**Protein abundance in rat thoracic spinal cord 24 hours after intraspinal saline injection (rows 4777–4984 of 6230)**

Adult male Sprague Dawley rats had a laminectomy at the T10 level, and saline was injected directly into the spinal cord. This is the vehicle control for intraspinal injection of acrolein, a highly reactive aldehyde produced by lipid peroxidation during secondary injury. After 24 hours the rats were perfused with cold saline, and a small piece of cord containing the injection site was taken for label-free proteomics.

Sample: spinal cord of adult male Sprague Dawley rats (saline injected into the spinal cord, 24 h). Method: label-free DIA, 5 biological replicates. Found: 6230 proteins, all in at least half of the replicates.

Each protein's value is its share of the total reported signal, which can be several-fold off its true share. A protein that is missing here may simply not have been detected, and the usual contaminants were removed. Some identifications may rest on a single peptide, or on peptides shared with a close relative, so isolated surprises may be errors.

• Plekhf2 [B1WBV4] | 8.1 ppm
• Rb1cc1 [D3ZHK4] | 8.1 ppm
• Acadsb [P70584] | 8.1 ppm
• Igsf9b [D3ZB51] | 8.1 ppm
• Shfl [Q5RJN4] | 8.1 ppm
• Chromobox 3 like 2 (A0A0G2JYP0) | 8.1 ppm
• Ripor1 [Q4FZU8] | 8.1 ppm
• Nudt15 [D3ZKQ0] | 8.1 ppm
• Lsm2 [A6KTP7] | 8.1 ppm
• Mob1a [Q3T1J9] | 8.1 ppm
• Rbm17 [Q6AY02] | 8.1 ppm
• Arhgap26 [A0A8I6AL79] | 8 ppm
• Scrg1 [Q9Z0K6] | 8 ppm
• Shpk [A6HGI8] | 8 ppm
• Gjc1 [A4GG66] | 8 ppm
• C10h17orf75 [D3ZEJ9] | 8 ppm
• Slc25a16 [P16261] | 8 ppm
• Ccdc90b [Q4V897] | 8 ppm
• Top1 [Q9WUL0] | 8 ppm
• Dbh [Q05754] | 8 ppm
• Lin7a [Q9Z250] | 8 ppm
• Agtpbp1 [G3V8G1] | 8 ppm
• Lgals5 [P47967] | 8 ppm
• Shoc2 [Q6AYI5] | 8 ppm
• Ddo [D3ZDM7] | 8 ppm
• Mmrn2 [D4ABX6] | 8 ppm
• Synpo2 [D4A702] | 8 ppm
• Baiap3 [F1LVS1] | 8 ppm
• Mrps24 [A9UMV2] | 7.9 ppm
• Arap1 [A0A8I6AQA1] | 7.9 ppm
• Arvcf [B4F7F3] | 7.9 ppm
• Jakmip3 [D3ZXX4] | 7.9 ppm
• Pycard [G3V8L1] | 7.9 ppm
• Usp53 [D3ZYY9] | 7.9 ppm
• Armcx2 [Q642B5] | 7.9 ppm
• Itga7 [Q63258] | 7.9 ppm
• Tle3 [Q9JIT3] | 7.9 ppm
• Kcmf1 [B2RZ97] | 7.9 ppm
• Aamp [G3V7V2] | 7.9 ppm
• Mical1 [D3ZBP4] | 7.9 ppm
• Chdh [Q6UPE0] | 7.9 ppm
• Cog1 [A0A8I6AFV4] | 7.9 ppm
• Crnkl1 [P63155] | 7.8 ppm
• Fdx1 [P24483] | 7.8 ppm
• Smyd2 [Q7M6Z3] | 7.8 ppm
• Alox5ap [P20291] | 7.8 ppm
• Slc27a2 [P97524] | 7.8 ppm
• Mrpl17 [Q6PDW6] | 7.8 ppm
• Ambp [Q64240] | 7.8 ppm
• Pcdh1 [A0A0G2K6T9] | 7.8 ppm
• Atp2a1 [Q64578] | 7.8 ppm
• Fhip2a [D4A3I5] | 7.8 ppm
• Wipi1 [A0A8J8YNM5] | 7.8 ppm
• Plekha1 [A0A0G2K1A8] | 7.8 ppm
• Nup205 [D4A7R3] | 7.8 ppm
• Cspg5 [Q9ERQ6] | 7.8 ppm
• Mvb12a [Q6P777] | 7.8 ppm
• Chd9 [A0A096MJV7] | 7.8 ppm
• Arhgap17 [Q99N37] | 7.8 ppm
• Pabpc1l2b [A0A8I5ZSJ2] | 7.8 ppm
• Znfx1 [F1LMA9] | 7.8 ppm
• Tubgcp3 [A0A0G2JUU7] | 7.7 ppm
• Zc3hav1 [Q8K3Y6] | 7.7 ppm
• Gprin1 [A0A8I6AJM0] | 7.7 ppm
• Zfpl1 [M0RCA3] | 7.7 ppm
• Gcc2 [D3ZZL9] | 7.7 ppm
• Luc7l2 [A0A8J8XLZ3] | 7.7 ppm
• Snap47 [Q6P6S0] | 7.7 ppm
• Pggt1b [P53610] | 7.7 ppm
• Samd4b [D4A769] | 7.7 ppm
• Ube2g2 [B2RYD0] | 7.7 ppm
• Prune2 [Q5BJR4] | 7.7 ppm
• Dagla [Q5YLM1] | 7.7 ppm
• Vps37a [A6JPV3] | 7.6 ppm
• Mthfd2l [D3ZUA0] | 7.6 ppm
• Mindy2 [D3ZWA1] | 7.6 ppm
• Ascc1 [G3V619] | 7.6 ppm
• Dis3 [F7EPZ4] | 7.6 ppm
• Nt5m [D4A5J2] | 7.6 ppm
• Ctsl [P07154] | 7.6 ppm
• Septin10 [Q5PQK1] | 7.6 ppm
• Ldhal6b [Q7TNA8] | 7.6 ppm
• Rmdn2 [Q498D5] | 7.6 ppm
• Elac2 [Q8CGS5] | 7.6 ppm
• Mtpap [D3ZPN5] | 7.5 ppm
• Mrps35 [D4A9Z6] | 7.5 ppm
• Anapc2 [F7EWF8] | 7.5 ppm
• Dnajb12 [F7F4L4] | 7.5 ppm
• Sphkap [P0C6C0] | 7.5 ppm
• Fbxl16 [Q5MJ12] | 7.5 ppm
• Cd163 [A0A0G2JVY2] | 7.5 ppm
• Ranbp9 [A0A8I5Y176] | 7.5 ppm
• Stag1 [A0A8I6ADB5] | 7.5 ppm
• Rbfox1 [A0A8I5ZL88] | 7.5 ppm
• Gar1 [Q6AYA1] | 7.4 ppm
• Cdc42se1 [Q5BJM7] | 7.4 ppm
• Stam2 [Q5XHY7] | 7.4 ppm
• Gtf3c4 [A0A8I6AGY8] | 7.4 ppm
• Sltm [A0A0G2K904] | 7.4 ppm
• Myo1b [Q05096] | 7.4 ppm
• Acsl4 [O35547] | 7.4 ppm
• Oas1a [Q05961] | 7.4 ppm
• Rbm4b [Q64LC9] | 7.4 ppm
• Snx14 [A0A8I5YBU7] | 7.4 ppm
• Abca5 [Q8CF82] | 7.4 ppm
• Plaat3 [P53817] | 7.4 ppm
• Trmu [B1WC37] | 7.4 ppm
• Cbln1 [P63182] | 7.4 ppm
• Polr2b [G3V8Y5] | 7.4 ppm
• Tbc1d10a [F7EVS3] | 7.4 ppm
• Kirrel3 [A0A8I5ZQV3] | 7.3 ppm
• Dr1 [Q5XI68] | 7.3 ppm
• Bid [Q9JLT6] | 7.3 ppm
• Mid1ip1 [Q6P7D5] | 7.3 ppm
• Plp2 [Q6P742] | 7.3 ppm
• Fbxl4 [B1WBR8] | 7.3 ppm
• Tcn2 [Q9R0D6] | 7.3 ppm
• Fam151b [A6I4R1] | 7.3 ppm
• Fam3c [Q810F4] | 7.3 ppm
• Adcyap1 [P13589] | 7.3 ppm
• Cxadr [Q9R066] | 7.3 ppm
• Art4 [F1MA10] | 7.3 ppm
• Stat5a [Q62771] | 7.3 ppm
• Elmo2 [G3V982] | 7.3 ppm
• Tpgs1 [D4A463] | 7.3 ppm
• Arl2bp [Q4V8C5] | 7.3 ppm
• Fam91a1 [B2RYP3] | 7.3 ppm
• Mrps18b [F6Q5K7] | 7.3 ppm
• Dph5 [Q569A7] | 7.3 ppm
• Mrpl9 [Q641X9] | 7.3 ppm
• Ppial4g [M0RCZ9] | 7.2 ppm
• U2surp [A0A8I5ZXP5] | 7.2 ppm
• Asphd2 [Q5HZW3] | 7.2 ppm
• Mrc1 [D3ZD31] | 7.2 ppm
• Ndufaf3 [O08776] | 7.2 ppm
• Hmga1 [Q8K585] | 7.2 ppm
• Uck1 [B5DF24] | 7.2 ppm
• Pnma2 [D4A068] | 7.2 ppm
• Clptm1l [D4A416] | 7.2 ppm
• Pigt [D4A604] | 7.2 ppm
• Igsf21 [M0RAS4] | 7.2 ppm
• Klhdc4 [D3ZU48] | 7.2 ppm
• Rdh16 [P50170] | 7.2 ppm
• Pnma8b [D3ZQN3] | 7.2 ppm
• Slc8a3 [P70549] | 7.2 ppm
• Tspan7 [B0BNE7] | 7.2 ppm
• Mrpl37 [Q6AXT0] | 7.2 ppm
• Grm4 [P31423] | 7.1 ppm
• Cyp2d4 [Q64680] | 7.1 ppm
• Lsg1 [Q5BJT6] | 7.1 ppm
• Psmb10 [Q4KM35] | 7.1 ppm
• Grm7 [P35400] | 7.1 ppm
• Slc1a5 [D3ZJ25] | 7.1 ppm
• Mfge8 [P70490] | 7.1 ppm
• Bnip2 [A0A0G2K1P3] | 7.1 ppm
• Extl2 [F7F8T0] | 7.1 ppm
• Tmem41b [Q5FVN2] | 7.1 ppm
• Bcas2 [B5DFM8] | 7 ppm
• Dpagt1 [F7EMK2] | 7 ppm
• Stau1 [Q9ET50] | 7 ppm
• Slc35f6 [Q5RKH7] | 7 ppm
• Plscr4 [G3V719] | 7 ppm
• Stim2 [A0A8I6A6S4] | 7 ppm
• Anks1a [A0A0G2K2G7] | 7 ppm
• Rab29 [Q63481] | 7 ppm
• Cbr4 [Q7TS56] | 7 ppm
• Pnpla7 [Q5BK26] | 7 ppm
• Rimoc1 [A0A0G2JVL5] | 7 ppm
• Nat1 [P50297] | 7 ppm
• Lrrc8d [Q5U308] | 6.9 ppm
• Mrpl44 [A6JW80] | 6.9 ppm
• Tmem106b [Q6AYA5] | 6.9 ppm
• Phkg1 [P13286] | 6.9 ppm
• Prkcq [Q9WTQ0] | 6.9 ppm
• Grip1 [P97879] | 6.9 ppm
• Rnf149 [D3ZI66] | 6.9 ppm
• Rabac1 [O35394] | 6.9 ppm
• Necab1 [Q9ESB5] | 6.9 ppm
• Rgs7bp [Q5FVH8] | 6.9 ppm
• Prkci [F1M7Y5] | 6.9 ppm
• Ctbs [Q01460] | 6.9 ppm
• Fam171a1 [A0A8I6AEW7] | 6.9 ppm
• Nup43 [B0BNB5] | 6.9 ppm
• Szrd1 [Q5XIA2] | 6.9 ppm
• Ncbp1 [Q56A27] | 6.9 ppm
• Ankh [P58366] | 6.8 ppm
• Mrpl15 [A0A8I6A254] | 6.8 ppm
• Fgd3 [A0A0G2K2U9] | 6.8 ppm
• Cdc42ep2 [Q5PQP4] | 6.8 ppm
• Smim12 [D4ACP2] | 6.8 ppm
• Tor1b [A6JU10] | 6.8 ppm
• Dchs1 [D4ACX8] | 6.8 ppm
• Sart1 [Q5XIW8] | 6.8 ppm
• Cdc5l [O08837] | 6.8 ppm
• Il36a [D4A1I2] | 6.8 ppm
• Hbe1 [O88752] | 6.8 ppm
• Cd55 [A0A8I5XWT0] | 6.8 ppm
• Zng1 [Q99MB4] | 6.8 ppm
• Borcs6 [Q66H43] | 6.7 ppm
• Asic1 [P55926] | 6.7 ppm
• Zfp326 [A0A096MKE5] | 6.7 ppm
• Ap4m1 [Q2PWT8] | 6.7 ppm
• Ylpm1 [P0CB49] | 6.7 ppm
• Rfesd [D3ZF58] | 6.7 ppm
• Surf1 [Q9QXU2] | 6.7 ppm
• Naa30 [D3ZWS6] | 6.7 ppm
• Rab43 [Q53B90] | 6.7 ppm
• Kcnip1 [Q8R426] | 6.7 ppm